**CTSZ (Pept_C1 domain-containing protein), Cavia porcellus**

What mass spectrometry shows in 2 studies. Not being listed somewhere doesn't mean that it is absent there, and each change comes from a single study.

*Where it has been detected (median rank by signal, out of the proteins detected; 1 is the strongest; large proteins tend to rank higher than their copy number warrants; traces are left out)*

• choroid: rank 1600 of 6700 (1 study)
• sclera: rank 1900 of 6100 (1 study)
• retina: rank 2300 of 6600 (1 study)

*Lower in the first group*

• aortic constriction plus isoproterenol heart failure vs sham control [left ventricle free wall of guinea pig hearts]: 1.4× (n=4)